**TGGT1_294330, EGF family domain-containing protein in Toxoplasma gondii**

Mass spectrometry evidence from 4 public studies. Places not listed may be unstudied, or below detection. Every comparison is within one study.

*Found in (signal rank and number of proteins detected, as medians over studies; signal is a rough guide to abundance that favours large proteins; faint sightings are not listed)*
* tachyzoites: #1800 of 4800 (2 studies, 810 to 2800)
* cultured cells: #1700 of 2600 (1 study)

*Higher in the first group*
* Toxoplasma gondii tachyzoites (RH dKU80 background) complemented with TgPRO, grown in human fibroblasts and isolated; 1% oxygen vs 21% oxygen, in parasites with wild-type TgPRO: 1.6x (n=3)